Drosophila melanogaster Nnp-1 (Ribosomal RNA processing protein 1 homolog)

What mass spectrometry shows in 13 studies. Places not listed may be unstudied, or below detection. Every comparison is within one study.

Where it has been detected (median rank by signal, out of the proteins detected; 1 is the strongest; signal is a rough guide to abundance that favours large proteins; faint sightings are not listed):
- larva; rank 1800 of 5100 (2 studies, 1400 to 2200)
- prepupa; rank 2200 of 6900 (1 study)
- S2R+ cells; rank 3000 of 4200 (1 study)
- whole body; rank 3200 of 4900 (2 studies, 2200 to 4300)

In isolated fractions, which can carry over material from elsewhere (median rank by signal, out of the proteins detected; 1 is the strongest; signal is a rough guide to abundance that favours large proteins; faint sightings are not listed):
- ovarian somatic cells, chromatin; rank 200 of 690 (1 study)
- Kc167 cells, nucleus; rank 600 of 3600 (1 study)
- embryo, nucleus; rank 720 of 3600 (1 study)
- L2-4 cells, final pellet; rank 810 of 3300 (1 study)

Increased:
- Drosophila S2R+ cells | Fl(2)d knockdown vs lacZ control knockdown | 1.5x (n=4)

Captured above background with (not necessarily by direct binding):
- anti-protein A pull-downs from cryo-milled Drosophila melanogaster embryos | NTAP-Ph pull-down vs mock pull-down | quantified only in NTAP-Ph (n=3)
- NeutrAvidin pull-downs of biotinylated proteins from fat body of Drosophila melanogaster larvae 6 h after wing imaginal disc ablation | Golgi Mgat2-TurboID vs lacZ without TurboID | quantified only in Golgi Mgat2-TurboID (n=3)
- NeutrAvidin pull-downs of biotinylated proteins from fat body of Drosophila melanogaster larvae 6 h after wing imaginal disc ablation | cytosolic V5-TurboID vs lacZ without TurboID | quantified only in cytosolic V5-TurboID (n=3)
- oligo-dT polyA+ RNA pull-downs from Drosophila S2 cells | UV crosslinked vs non-crosslinked | 12x (n=3)
- nuclear extracts of Drosophila S2 cells | hangover-GFP anti-GFP IP vs untagged control anti-GFP IP | quantified only in hangover-GFP IP (n=3)